## Chlorocebus sabaeus C-terminal binding protein 1 (CTBP1) [A0A0D9RST0]

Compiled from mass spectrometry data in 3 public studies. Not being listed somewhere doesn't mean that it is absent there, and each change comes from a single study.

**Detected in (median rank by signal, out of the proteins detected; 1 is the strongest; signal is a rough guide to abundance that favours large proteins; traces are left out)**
* Vero E6 cells	no. 2300 of 6100 (1 study)
* Vero E6 cells (Chlorocebus sabaeus with Severe acute respiratory syndrome coronavirus 2)	no. 2600 of 5300 (2 studies, 2200 to 2900)
* COS-7 cells	no. 3400 of 7900 (1 study)